## RNA-binding protein 14 (NP_001231150.1), Sus scrofa

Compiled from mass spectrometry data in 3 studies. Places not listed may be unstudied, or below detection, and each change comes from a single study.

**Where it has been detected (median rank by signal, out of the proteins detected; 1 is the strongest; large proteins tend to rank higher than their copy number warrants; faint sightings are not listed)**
muscle satellite cells: rank 450 of 2700 (1 study)
heart: rank 860 of 1700 (1 study)
skeletal muscle: rank 1100 of 1800 (2 studies, 840 to 1300)
skeletal muscle (thigh): rank 1100 of 1700 (1 study)